## cand2, Cullin-associated NEDD8-dissociated protein 2 in Danio rerio [A8E7M5]

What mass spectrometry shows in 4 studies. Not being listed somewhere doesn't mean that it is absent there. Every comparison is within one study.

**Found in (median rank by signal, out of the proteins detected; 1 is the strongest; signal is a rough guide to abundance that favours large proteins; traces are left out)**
sperm	#1100 of 4700 (1 study)
ventricle	#1100 of 5000 (1 study)
atrium	#1400 of 5300 (1 study)
PAC2 cells	#1800 of 6400 (1 study)
larval trunk	#2800 of 5700 (1 study)